## PF3D7_1006800 – Single-strand telomeric DNA-binding protein GBP2, putative, Plasmodium falciparum [Q8IJX3]

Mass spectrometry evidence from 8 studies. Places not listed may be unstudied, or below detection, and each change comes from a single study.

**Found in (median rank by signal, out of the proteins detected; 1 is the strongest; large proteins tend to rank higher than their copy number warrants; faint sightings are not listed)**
gametocytes: rank 51 of 4300 (1 study)
cultured cells (Plasmodium falciparum with Homo sapiens): rank 40 of 2500 (1 study)
asexual blood stage (Plasmodium falciparum with Homo sapiens): rank 92 of 5900 (1 study)
cultured cells: rank 100 of 3800 (2 studies, 91 to 120)
stage V gametocytes: rank 230 of 2300 (1 study)

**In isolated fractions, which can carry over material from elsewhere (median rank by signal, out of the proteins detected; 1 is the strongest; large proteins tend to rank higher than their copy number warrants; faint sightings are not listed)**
gametocytes, 25-35% sucrose fraction: rank 270 of 1600 (1 study)
gametocytes, 45-60% sucrose fraction: rank 300 of 1700 (1 study)
gametocytes, 35-45% sucrose fraction: rank 310 of 1700 (1 study)

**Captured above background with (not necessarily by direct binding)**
PhIL1-BirA-GFP with biotin vs wild-type 3D7 with biotin, in streptavidin pull-downs from Plasmodium falciparum PfPhIL1-BirA-GFP blood-stage parasites vs streptavidin pull-downs from Plasmodium falciparum 3D7 blood-stage parasites: 2.8x (n=2)
Md1-TurboID with biotin vs untagged wild type, in streptavidin pull-downs from Plasmodium falciparum NF54 gametocytes: 2.5x (n=3)